== dTAGV-1 versus DMSO in human HEK293T cells expressing K19-FKBP12(F36V) ==

HEK293T cells expressing a KRAS-binding module (K19) fused to FKBP12(F36V) were treated with 10 µM dTAGV-1 or DMSO for 24 h. dTAGV-1 binds the F36V mutant of FKBP12 and recruits the VHL E3 ligase, so the fusion is meant to bridge endogenous KRAS to the ligase and trigger its degradation.

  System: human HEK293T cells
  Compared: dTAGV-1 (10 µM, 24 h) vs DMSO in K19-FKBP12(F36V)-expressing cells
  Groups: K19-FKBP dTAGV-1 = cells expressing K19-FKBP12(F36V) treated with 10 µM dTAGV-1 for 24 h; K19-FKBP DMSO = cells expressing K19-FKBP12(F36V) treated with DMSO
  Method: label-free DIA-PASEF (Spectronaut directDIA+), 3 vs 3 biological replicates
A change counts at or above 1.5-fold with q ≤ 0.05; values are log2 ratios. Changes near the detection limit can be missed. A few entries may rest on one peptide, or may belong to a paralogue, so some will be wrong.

Of 9986 proteins tested, none was higher and 8 lower in “K19-FKBP dTAGV-1” than in “K19-FKBP DMSO”.

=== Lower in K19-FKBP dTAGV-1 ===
gene_name	protein	log2_ratio
KRAS	GTPase KRas	-1.6
SPRED1	Sprouty-related, EVH1 domain-containing protein 1	-1.1
ACVR1B	Activin receptor type-1B	-1.0
ACVR2A	Activin receptor type-2A	-0.8
JUN	Transcription factor Jun	-0.8
GSE1	Genetic suppressor element 1	-0.7
MSRB2	Methionine-R-sulfoxide reductase B2, mitochondrial	-0.6
PLAT	Tissue-type plasminogen activator	-0.6

KRAS drops about threefold, and the ERK-pathway feedback regulator SPRED1 and the transcription factor JUN fall with it, as expected if RAS signalling weakens. KRAS ends slightly below the level in parental cells, whereas the binder alone had raised it. MSRB2 also fell when parental cells were treated, so it likely reflects the compound rather than KRAS loss.